== Coatomer subunit beta (CHLRE_04g217921v5), Chlamydomonas reinhardtii ==

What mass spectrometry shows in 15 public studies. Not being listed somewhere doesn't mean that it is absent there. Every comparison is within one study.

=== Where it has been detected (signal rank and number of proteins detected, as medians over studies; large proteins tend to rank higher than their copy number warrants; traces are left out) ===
- cultured cells; rank 540 of 2600 (12 studies, middle half 380 to 680)

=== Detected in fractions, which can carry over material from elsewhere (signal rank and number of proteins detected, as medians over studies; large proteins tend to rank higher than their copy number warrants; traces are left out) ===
- cultured cells, membranes; rank 130 of 1800 (1 study)
- cultured cells, extracellular vesicles; rank 360 of 1400 (1 study)
- cultured cells, thylakoids; rank 490 of 2200 (1 study)